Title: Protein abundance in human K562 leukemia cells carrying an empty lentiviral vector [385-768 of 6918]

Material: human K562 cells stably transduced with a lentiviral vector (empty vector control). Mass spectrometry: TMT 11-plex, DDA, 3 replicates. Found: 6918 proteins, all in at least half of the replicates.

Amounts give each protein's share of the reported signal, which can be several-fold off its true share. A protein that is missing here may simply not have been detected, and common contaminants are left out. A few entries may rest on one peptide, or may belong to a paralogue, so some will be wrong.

symbol	description	abundance (%)
FUBP1	Far upstream element-binding protein 1	0.047
PRPF8	Pre-mRNA-processing-splicing factor 8	0.047
RTN3	Reticulon-3	0.047
GOT1	Aspartate aminotransferase, cytoplasmic	0.046
MARS1	Methionine--tRNA ligase, cytoplasmic	0.046
CBS	Cystathionine beta-synthase	0.046
WDR11	WD repeat-containing protein 11	0.046
ATP5PD	ATP synthase peripheral stalk subunit d, mitochondrial	0.046
ETFB	Electron transfer flavoprotein subunit beta	0.045
FERMT3	Fermitin family homolog 3	0.045
USP14	Ubiquitin carboxyl-terminal hydrolase 14	0.045
RALY	RNA-binding protein Raly	0.045
RAB14	Ras-related protein Rab-14	0.045
HINT1	Adenosine 5'-monophosphoramidase HINT1	0.044
PPID	Peptidyl-prolyl cis-trans isomerase D	0.044
DEK	Protein DEK	0.044
SNRNP70	U1 small nuclear ribonucleoprotein 70 kDa	0.044
TXNDC5	Thioredoxin domain-containing protein 5	0.044
ALYREF	THO complex subunit 4	0.044
UBE2I	SUMO-conjugating enzyme UBC9	0.044
DNAJC8	DnaJ homolog subfamily C member 8	0.044
MCM4	DNA replication licensing factor MCM4	0.044
UBE2V1	Ubiquitin-conjugating enzyme E2 variant 1	0.043
ISYNA1	Inositol-3-phosphate synthase 1	0.043
H1-3	Histone H1.3	0.043
PDIA4	Protein disulfide-isomerase A4	0.043
TFR2	Transferrin receptor protein 2	0.043
OLA1	Obg-like ATPase 1	0.043
ATP1A1	Sodium/potassium-transporting ATPase subunit alpha-1	0.043
PSMD2	26S proteasome non-ATPase regulatory subunit 2	0.043
MACROH2A1	Core histone macro-H2A.1	0.043
HNRNPR	Heterogeneous nuclear ribonucleoprotein R	0.043
MCM6	DNA replication licensing factor MCM6	0.042
RPL18A	Large ribosomal subunit protein eL20	0.042
MIF	Macrophage migration inhibitory factor	0.042
EIF3CL	Eukaryotic translation initiation factor 3 subunit C-like protein	0.042
ERP29	Endoplasmic reticulum resident protein 29	0.042
SNRPA	U1 small nuclear ribonucleoprotein A	0.042
MYH9	Myosin-9	0.042
PABPC4	Polyadenylate-binding protein 4	0.042
IPO5	Importin-5	0.042
ACIN1	Apoptotic chromatin condensation inducer in the nucleus	0.042
PPP1CA	Serine/threonine-protein phosphatase PP1-alpha catalytic subunit	0.042
TMPO	Lamina-associated polypeptide 2, isoform alpha	0.042
C1QBP	Complement component 1 Q subcomponent-binding protein, mitochondrial	0.042
DUT	Deoxyuridine 5'-triphosphate nucleotidohydrolase, mitochondrial	0.041
CSK	Tyrosine-protein kinase CSK	0.041
PSMD1	26S proteasome non-ATPase regulatory subunit 1	0.041
HMBS	Porphobilinogen deaminase	0.041
ATP5PB	ATP synthase peripheral stalk subunit b, mitochondrial	0.041
RCC2	Protein RCC2	0.041
PSME3	Proteasome activator complex subunit 3	0.041
SMAP	Small acidic protein	0.041
PSMA7	Proteasome subunit alpha type-7	0.041
AK2	Adenylate kinase 2, mitochondrial	0.04
KHDRBS1	KH domain-containing, RNA-binding, signal transduction-associated protein 1	0.04
SRSF7	Serine/arginine-rich splicing factor 7	0.04
WDR3	WD repeat-containing protein 3	0.04
PRMT1	Protein arginine N-methyltransferase 1	0.04
PSMC3	26S proteasome regulatory subunit 6A	0.04
MAP4	Microtubule-associated protein 4	0.039
GSR	Glutathione reductase, mitochondrial	0.039
HDGF	Hepatoma-derived growth factor	0.039
PYCR2	Pyrroline-5-carboxylate reductase 2	0.039
ALDH1A2	Retinal dehydrogenase 2	0.039
RUVBL2	RuvB-like 2	0.039
CRKL	Crk-like protein	0.039
PPP2R1A	Serine/threonine-protein phosphatase 2A 65 kDa regulatory subunit A alpha isoform	0.039
DDX1	ATP-dependent RNA helicase DDX1	0.039
RPL30	Large ribosomal subunit protein eL30	0.038
EIF3J	Eukaryotic translation initiation factor 3 subunit J	0.038
VAPA	Vesicle-associated membrane protein-associated protein A	0.038
ATP5PO	ATP synthase peripheral stalk subunit OSCP, mitochondrial	0.038
AKR1C2	Aldo-keto reductase family 1 member C2	0.038
DHX15	ATP-dependent RNA helicase DHX15	0.038
RPL24	Large ribosomal subunit protein eL24	0.038
HMGB2	High mobility group protein B2	0.038
PPIF	Peptidyl-prolyl cis-trans isomerase F, mitochondrial	0.038
ATP6V1A	V-type proton ATPase catalytic subunit A	0.038
MPP1	55 kDa erythrocyte membrane protein	0.038
UBE2N	Ubiquitin-conjugating enzyme E2 N	0.038
IARS1	Isoleucine--tRNA ligase, cytoplasmic	0.038
SUB1	Activated RNA polymerase II transcriptional coactivator p15	0.037
DDX17	Probable ATP-dependent RNA helicase DDX17	0.037
ORC2	Origin recognition complex subunit 2	0.037
PSMD14	26S proteasome non-ATPase regulatory subunit 14	0.037
ECI1	Enoyl-CoA delta isomerase 1, mitochondrial	0.037
CSTB	Cystatin-B	0.037
EIF3I	Eukaryotic translation initiation factor 3 subunit I	0.037
SUMO3	Small ubiquitin-related modifier 3	0.037
RAB7A	Ras-related protein Rab-7a	0.037
LUC7L2	Putative RNA-binding protein Luc7-like 2	0.037
OTUB1	Ubiquitin thioesterase OTUB1	0.037
RPN2	Dolichyl-diphosphooligosaccharide--protein glycosyltransferase subunit 2	0.037
ZMPSTE24	CAAX prenyl protease 1 homolog	0.037
NOP56	Nucleolar protein 56	0.037
RAB5C	Ras-related protein Rab-5C	0.036
ARPC4	Actin-related protein 2/3 complex subunit 4	0.036
NAP1L1	Nucleosome assembly protein 1-like 1	0.036
PSMD4	26S proteasome non-ATPase regulatory subunit 4	0.036
PSMC2	26S proteasome regulatory subunit 7	0.036
SAE1	SUMO-activating enzyme subunit 1	0.036
EDF1	Endothelial differentiation-related factor 1	0.036
EIF4H	Eukaryotic translation initiation factor 4H	0.036
CPSF1	Cleavage and polyadenylation specificity factor subunit 1	0.036
PNP	Purine nucleoside phosphorylase	0.036
NAA10	N-alpha-acetyltransferase 10	0.036
NUCKS1	Nuclear ubiquitous casein and cyclin-dependent kinase substrate 1	0.036
FARSB	Phenylalanine--tRNA ligase beta subunit	0.035
PSMD8	26S proteasome non-ATPase regulatory subunit 8	0.035
COX4I1	Cytochrome c oxidase subunit 4 isoform 1, mitochondrial	0.035
ACAT2	Acetyl-CoA acetyltransferase, cytosolic	0.035
FLNC	Filamin-C	0.035
SNRPD1	Small nuclear ribonucleoprotein Sm D1	0.035
LAP3	Cytosol aminopeptidase	0.035
BZW2	eIF5-mimic protein 1	0.035
TMSB4X	Thymosin beta-4	0.035
EFTUD2	116 kDa U5 small nuclear ribonucleoprotein component	0.035
SF1	Splicing factor 1	0.035
PRDX3	Thioredoxin-dependent peroxide reductase, mitochondrial	0.035
SAFB	Scaffold attachment factor B1	0.035
CAND1	Cullin-associated NEDD8-dissociated protein 1	0.035
BLMH	Bleomycin hydrolase	0.034
HSD17B10	3-hydroxyacyl-CoA dehydrogenase type-2	0.034
PHF8	Histone lysine demethylase PHF8	0.034
ELOB	Elongin-B	0.034
EIF3B	Eukaryotic translation initiation factor 3 subunit B	0.034
IDH2	Isocitrate dehydrogenase [NADP], mitochondrial	0.034
AP2B1	AP-2 complex subunit beta	0.034
MYL6	Myosin light polypeptide 6	0.034
SOD2	Superoxide dismutase [Mn], mitochondrial	0.034
MATR3	Matrin-3	0.034
WDR4	tRNA (guanine-N(7)-)-methyltransferase non-catalytic subunit WDR4	0.034
IQGAP1	Ras GTPase-activating-like protein IQGAP1	0.034
CAPN1	Calpain-1 catalytic subunit	0.034
VPS29	Vacuolar protein sorting-associated protein 29	0.034
SERPINB6	Serpin B6	0.034
CCDC90B	Coiled-coil domain-containing protein 90B, mitochondrial	0.034
API5	Apoptosis inhibitor 5	0.034
BUB3	Mitotic checkpoint protein BUB3	0.034
SLIRP	SRA stem-loop-interacting RNA-binding protein, mitochondrial	0.034
ACAT1	Acetyl-CoA acetyltransferase, mitochondrial	0.034
ABCE1	ATP-binding cassette sub-family E member 1	0.034
PSMD5	26S proteasome non-ATPase regulatory subunit 5	0.034
PSMD3	26S proteasome non-ATPase regulatory subunit 3	0.034
PGAM5	Serine/threonine-protein phosphatase PGAM5, mitochondrial	0.033
ALDH2	Aldehyde dehydrogenase, mitochondrial	0.033
CIRBP	Cold-inducible RNA-binding protein	0.033
SRM	Spermidine synthase	0.033
RBM39	RNA-binding protein 39	0.033
PSMC6	26S proteasome regulatory subunit 10B	0.033
NAA15	N-alpha-acetyltransferase 15, NatA auxiliary subunit	0.033
LYAR	Cell growth-regulating nucleolar protein	0.033
HPRT1	Hypoxanthine-guanine phosphoribosyltransferase	0.033
DNAJB1	DnaJ homolog subfamily B member 1	0.033
UQCRC2	Cytochrome b-c1 complex subunit 2, mitochondrial	0.033
PSMB5	Proteasome subunit beta type-5	0.033
SF3B2	Splicing factor 3B subunit 2	0.033
UCHL5	Ubiquitin carboxyl-terminal hydrolase isozyme L5	0.033
MYH10	Myosin-10	0.033
PRMT5	Protein arginine N-methyltransferase 5	0.033
U2AF1	Splicing factor U2AF 35 kDa subunit	0.033
SBDS	Ribosome maturation protein SBDS	0.032
EIF3F	Eukaryotic translation initiation factor 3 subunit F	0.032
MCM5	DNA replication licensing factor MCM5	0.032
VBP1	Prefoldin subunit 3	0.032
ELOC	Elongin-C	0.032
SF3B1	Splicing factor 3B subunit 1	0.032
TSN	Translin	0.032
PSMC1	26S proteasome regulatory subunit 4	0.032
TPM3	Tropomyosin alpha-3 chain	0.032
MTCH2	Mitochondrial carrier homolog 2	0.032
PUF60	Poly(U)-binding-splicing factor PUF60	0.032
RBM12	RNA-binding protein 12	0.031
NAMPT	Nicotinamide phosphoribosyltransferase	0.031
H2AX	Histone H2AX	0.031
EEF1E1	Eukaryotic translation elongation factor 1 epsilon-1	0.031
COMT	Catechol O-methyltransferase	0.031
SRSF4	Serine/arginine-rich splicing factor 4	0.031
RPL37A	Large ribosomal subunit protein eL43	0.031
SSRP1	FACT complex subunit SSRP1	0.031
RTN4	Reticulon-4	0.031
PYCR1	Pyrroline-5-carboxylate reductase 1, mitochondrial	0.03
LBR	Delta(14)-sterol reductase LBR	0.03
CSNK2B	Casein kinase II subunit beta	0.03
AP2A1	AP-2 complex subunit alpha-1	0.03
EIF3D	Eukaryotic translation initiation factor 3 subunit D	0.03
U2SURP	U2 snRNP-associated SURP motif-containing protein	0.03
RBM14	RNA-binding protein 14	0.03
NANS	N-acetylneuraminate-9-phosphate synthase	0.03
RBM8A	RNA-binding protein 8A	0.03
RPS20	Small ribosomal subunit protein uS10	0.03
SNX3	Sorting nexin-3	0.03
SUPT16H	FACT complex subunit SPT16	0.03
DKC1	H/ACA ribonucleoprotein complex subunit DKC1	0.03
PSMC4	26S proteasome regulatory subunit 6B	0.03
MAT2A	S-adenosylmethionine synthase isoform type-2	0.03
CRYZ	Quinone oxidoreductase	0.03
EIF3E	Eukaryotic translation initiation factor 3 subunit E	0.03
TUBB4B	Tubulin beta-4B chain	0.029
RTF1	RNA polymerase-associated protein RTF1 homolog	0.029
EBNA1BP2	Probable rRNA-processing protein EBP2	0.029
PSMD6	26S proteasome non-ATPase regulatory subunit 6	0.029
ACOT13	Acyl-coenzyme A thioesterase 13	0.029
UBAC1	Ubiquitin-associated domain-containing protein 1	0.029
RTRAF	RNA transcription, translation and transport factor protein	0.029
GTPBP4	GTP-binding protein 4	0.029
DYNC1H1	Cytoplasmic dynein 1 heavy chain 1	0.029
PSMB1	Proteasome subunit beta type-1	0.029
LONP1	Lon protease homolog, mitochondrial	0.029
SLC1A5	Neutral amino acid transporter B(0)	0.029
CYC1	Cytochrome c1, heme protein, mitochondrial	0.029
VPS4A	Vacuolar protein sorting-associated protein 4A	0.028
SNRNP200	U5 small nuclear ribonucleoprotein 200 kDa helicase	0.028
DLST	Dihydrolipoyllysine-residue succinyltransferase component of 2-oxoglutarate dehydrogenase complex, mitochondrial	0.028
MOB1B	MOB kinase activator 1B	0.028
PSMB6	Proteasome subunit beta type-6	0.028
MYBBP1A	Myb-binding protein 1A	0.028
SKP1	S-phase kinase-associated protein 1	0.028
SDHA	Succinate dehydrogenase [ubiquinone] flavoprotein subunit, mitochondrial	0.028
UBE3C	Ubiquitin-protein ligase E3C	0.028
IDH1	Isocitrate dehydrogenase [NADP] cytoplasmic	0.028
AHSA1	Activator of 90 kDa heat shock protein ATPase homolog 1	0.028
ANP32E	Acidic leucine-rich nuclear phosphoprotein 32 family member E	0.028
NUP93	Nuclear pore complex protein Nup93	0.028
FBL	rRNA 2'-O-methyltransferase fibrillarin	0.028
FLNB	Filamin-B	0.028
MRTO4	mRNA turnover protein 4 homolog	0.028
THUMPD3	tRNA (guanine(6)-N(2))-methyltransferase THUMP3	0.028
WDR1	WD repeat-containing protein 1	0.028
MTREX	Exosome RNA helicase MTR4	0.028
DNAJC9	DnaJ homolog subfamily C member 9	0.028
STAT5A	Signal transducer and activator of transcription 5A	0.027
EIF5	Eukaryotic translation initiation factor 5	0.027
STK26	Serine/threonine-protein kinase 26	0.027
AIMP1	Aminoacyl tRNA synthase complex-interacting multifunctional protein 1	0.027
FAH	Fumarylacetoacetase	0.027
LARS1	Leucine--tRNA ligase, cytoplasmic	0.027
AKR1C3	Aldo-keto reductase family 1 member C3	0.027
STRAP	Serine-threonine kinase receptor-associated protein	0.027
LYPLA1	Acyl-protein thioesterase 1	0.027
SNU13	NHP2-like protein 1	0.027
ERP44	Endoplasmic reticulum resident protein 44	0.027
MCM2	DNA replication licensing factor MCM2	0.027
EIF2S2	Eukaryotic translation initiation factor 2 subunit 2	0.027
EIF3L	Eukaryotic translation initiation factor 3 subunit L	0.027
DCTN2	Dynactin subunit 2	0.027
BANF1	Barrier-to-autointegration factor	0.027
CASP9	Caspase-9	0.027
ESYT1	Extended synaptotagmin-1	0.026
PPM1G	Protein phosphatase 1G	0.026
DDX46	Probable ATP-dependent RNA helicase DDX46	0.026
COPB1	Coatomer subunit beta	0.026
PSME1	Proteasome activator complex subunit 1	0.026
CALU	Calumenin	0.026
SNRPD3	Small nuclear ribonucleoprotein Sm D3	0.026
FXR1	RNA-binding protein FXR1	0.026
MAGEC1	Melanoma-associated antigen C1	0.026
PCBP1	Poly(rC)-binding protein 1	0.026
ATP1B3	Sodium/potassium-transporting ATPase subunit beta-3	0.026
GSS	Glutathione synthetase	0.026
RPE	Ribulose-phosphate 3-epimerase	0.026
UBE2M	NEDD8-conjugating enzyme Ubc12	0.026
MAGEB2	Melanoma-associated antigen B2	0.026
CAT	Catalase	0.026
CTSD	Cathepsin D	0.026
STT3A	Dolichyl-diphosphooligosaccharide--protein glycosyltransferase subunit STT3A	0.026
PHF5A	PHD finger-like domain-containing protein 5A	0.026
PPIH	Peptidyl-prolyl cis-trans isomerase H	0.026
IPO7	Importin-7	0.026
RPL38	Large ribosomal subunit protein eL38	0.026
RCC1	Regulator of chromosome condensation	0.026
XPO5	Exportin-5	0.026
UQCRC1	Cytochrome b-c1 complex subunit 1, mitochondrial	0.026
CPOX	Oxygen-dependent coproporphyrinogen-III oxidase, mitochondrial	0.026
GABARAPL2	Gamma-aminobutyric acid receptor-associated protein-like 2	0.025
ERLIN2	Erlin-2	0.025
SERPINB1	Leukocyte elastase inhibitor	0.025
EIF3G	Eukaryotic translation initiation factor 3 subunit G	0.025
TNPO3	Transportin-3	0.025
NOP2	28S rRNA (cytosine(4447)-C(5))-methyltransferase	0.025
SDF2L1	Stromal cell-derived factor 2-like protein 1	0.025
PITPNA	Phosphatidylinositol transfer protein alpha isoform	0.025
STAU2	Double-stranded RNA-binding protein Staufen homolog 2	0.025
UBA6	Ubiquitin-like modifier-activating enzyme 6	0.025
ZC3H15	Zinc finger CCCH domain-containing protein 15	0.025
PREB	Guanine nucleotide-exchange factor SEC12	0.025
NAT10	RNA cytidine acetyltransferase	0.025
DARS2	Aspartate--tRNA ligase, mitochondrial	0.025
LSM3	U6 snRNA-associated Sm-like protein LSm3	0.025
COPA	Coatomer subunit alpha	0.025
UBA2	SUMO-activating enzyme subunit 2	0.025
MAGOH	Protein mago nashi homolog	0.025
FARSA	Phenylalanine--tRNA ligase alpha subunit	0.025
ESYT2	Extended synaptotagmin-2	0.025
ELAVL1	ELAV-like protein 1	0.024
RTCB	RNA-splicing ligase RtcB homolog	0.024
HNRNPA0	Heterogeneous nuclear ribonucleoprotein A0	0.024
ADSS2	Adenylosuccinate synthetase isozyme 2	0.024
GSPT1	Eukaryotic peptide chain release factor GTP-binding subunit ERF3A	0.024
THUMPD1	THUMP domain-containing protein 1	0.024
CCAR2	Cell cycle and apoptosis regulator protein 2	0.024
THYN1	Thymocyte nuclear protein 1	0.024
BCLAF1	Bcl-2-associated transcription factor 1	0.024
HNRNPF	Heterogeneous nuclear ribonucleoprotein F	0.024
CYB5R3	NADH-cytochrome b5 reductase 3	0.024
RANGAP1	Ran GTPase-activating protein 1	0.024
EIF4G2	Eukaryotic translation initiation factor 4 gamma 2	0.024
ACADM	Medium-chain specific acyl-CoA dehydrogenase, mitochondrial	0.024
PMPCA	Mitochondrial-processing peptidase subunit alpha	0.024
CSDE1	Cold shock domain-containing protein E1	0.024
DDX6	Probable ATP-dependent RNA helicase DDX6	0.024
TMED10	Transmembrane emp24 domain-containing protein 10	0.024
LMAN2	Vesicular integral-membrane protein VIP36	0.024
ZNF207	BUB3-interacting and GLEBS motif-containing protein ZNF207	0.024
RBM28	RNA-binding protein 28	0.024
DNAJA2	DnaJ homolog subfamily A member 2	0.024
LSM8	U6 snRNA-associated Sm-like protein LSm8	0.023
EIF5B	Eukaryotic translation initiation factor 5B	0.023
CAB39	Calcium-binding protein 39	0.023
DNM2	Dynamin-2	0.023
CMPK1	UMP-CMP kinase	0.023
TPD52L2	Tumor protein D54	0.023
ACTR2	Actin-related protein 2	0.023
COX5A	Cytochrome c oxidase subunit 5A, mitochondrial	0.023
LGALS1	Galectin-1	0.023
USO1	General vesicular transport factor p115	0.023
PPM1F	Protein phosphatase 1F	0.023
MT-CO2	Cytochrome c oxidase subunit 2	0.023
COPB2	Coatomer subunit beta'	0.023
PICALM	Phosphatidylinositol-binding clathrin assembly protein	0.023
EIF3H	Eukaryotic translation initiation factor 3 subunit H	0.023
UQCRFS1	Cytochrome b-c1 complex subunit Rieske, mitochondrial	0.023
BLVRA	Biliverdin reductase A	0.023
EIF3A	Eukaryotic translation initiation factor 3 subunit A	0.023
BZW1	eIF5-mimic protein 2	0.023
EIF2B1	Translation initiation factor eIF2B subunit alpha	0.023
PRDX4	Peroxiredoxin-4	0.023
PNO1	RNA-binding protein PNO1	0.022
DECR1	2,4-dienoyl-CoA reductase [(3E)-enoyl-CoA-producing], mitochondrial	0.022
PLIN3	Perilipin-3	0.022
RFC4	Replication factor C subunit 4	0.022
RBM25	RNA-binding protein 25	0.022
PDCD6	Programmed cell death protein 6	0.022
SAP18	Histone deacetylase complex subunit SAP18	0.022
EPB41	Protein 4.1	0.022
TCOF1	Treacle protein	0.022
NUDT5	ADP-sugar pyrophosphatase	0.022
NUMA1	Nuclear mitotic apparatus protein 1	0.022
TRMT10C	tRNA methyltransferase 10 homolog C	0.022
ANXA11	Annexin A11	0.022
SEC31A	Protein transport protein Sec31A	0.022
VPS26A	Vacuolar protein sorting-associated protein 26A	0.022
CARM1	Histone-arginine methyltransferase CARM1	0.022
AASDHPPT	L-aminoadipate-semialdehyde dehydrogenase-phosphopantetheinyl transferase	0.022
SUGT1	Protein SGT1 homolog	0.022
SF3A1	Splicing factor 3A subunit 1	0.022
GATD3B		0.022
TXNRD1	Thioredoxin reductase 1, cytoplasmic	0.022
RDH14	Retinol dehydrogenase 14	0.022
TNPO1	Transportin-1	0.022
SLC25A13	Electrogenic aspartate/glutamate antiporter SLC25A13, mitochondrial	0.022
HARS1	Histidine--tRNA ligase, cytoplasmic	0.022
PSIP1	PC4 and SFRS1-interacting protein	0.022
SNRPB	Small nuclear ribonucleoprotein-associated proteins B and B'	0.022
MYDGF	Myeloid-derived growth factor	0.022
SDHB	Succinate dehydrogenase [ubiquinone] iron-sulfur subunit, mitochondrial	0.022
CKAP5	Cytoskeleton-associated protein 5	0.022
H1-10	Histone H1.10	0.021
YLPM1	YLP motif-containing protein 1	0.021
FTL	Ferritin light chain	0.021
EIF3M	Eukaryotic translation initiation factor 3 subunit M	0.021
RAB27A	Ras-related protein Rab-27A	0.021
CISD2	CDGSH iron-sulfur domain-containing protein 2	0.021
NHP2	H/ACA ribonucleoprotein complex subunit 2	0.021
BCAP31	B-cell receptor-associated protein 31	0.021
APEX1	DNA repair nuclease/redox regulator APEX1	0.021
GRPEL1	GrpE protein homolog 1, mitochondrial	0.021
ARCN1	Coatomer subunit delta	0.021
SMU1	WD40 repeat-containing protein SMU1	0.021
PSME2	Proteasome activator complex subunit 2	0.021
FKBP3	Peptidyl-prolyl cis-trans isomerase FKBP3	0.021
RHOG	Rho-related GTP-binding protein RhoG	0.021
MAP2K2	Dual specificity mitogen-activated protein kinase kinase 2	0.021